Equus caballus Protein RER1 (RER1)

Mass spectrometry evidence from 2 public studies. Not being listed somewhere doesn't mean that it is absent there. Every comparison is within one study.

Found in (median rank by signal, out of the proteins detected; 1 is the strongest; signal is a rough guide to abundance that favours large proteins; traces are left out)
deep digital flexor tendon: no. 1100 of 3900 (1 study)
common digital extensor tendon: no. 2000 of 3800 (1 study)
right atrium: no. 2800 of 4800 (1 study)
left ventricle: no. 2700 of 4500 (1 study)
right ventricle: no. 3100 of 4600 (1 study)

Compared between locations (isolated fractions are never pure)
deep digital flexor tendon vs common digital extensor tendon — Equus caballus — 1.8x higher (n=19)